== Homo sapiens DNAJC4 (DnaJ homolog subfamily C member 4) ==

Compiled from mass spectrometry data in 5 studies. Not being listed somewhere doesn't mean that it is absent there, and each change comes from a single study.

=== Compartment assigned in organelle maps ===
mitochondrion (UniProt gives membrane)	NCI-H1975 cells, NCI-H727 cells

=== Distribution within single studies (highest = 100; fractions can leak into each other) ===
HCC1419 cells 100, T47D cells 95, MCF7 cells 64, CAL-51 cells 59, down to HCC1143 cells 46
NALM-16 cells 100, MOLT-16 cells 87, KOPN-8 cells 85, Kasumi-9 cells 77, down to P12-ICHIKAWA cells 25

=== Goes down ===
day 1 vs day 0 of neuronal differentiation, in H9 human embryonic stem cells differentiating into induced neurons by NGN2 induction: 1.4x (n=2)
day 2 vs day 0 of neuronal differentiation, in H9 human embryonic stem cells differentiating into induced neurons by NGN2 induction: 1.9x (n=2)
day 4 vs day 0 of neuronal differentiation, in H9 human embryonic stem cells differentiating into induced neurons by NGN2 induction: 2.1x (n=2)
day 6 vs day 0 of neuronal differentiation, in H9 human embryonic stem cells differentiating into induced neurons by NGN2 induction: 2.2x (n=2); this study has 3 more such comparisons

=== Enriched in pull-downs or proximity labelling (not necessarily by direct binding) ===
FLAG-TurboID-UPF1 vs FLAG-TurboID alone, in SMG7 knockout cells with SMG5 knockdown, in streptavidin pull-downs of biotinylated proteins from human Flp-In T-REx 293 cells expressing FLAG-TurboID constructs: quantified only in UPF1 KO+SMG5 KD (n=3)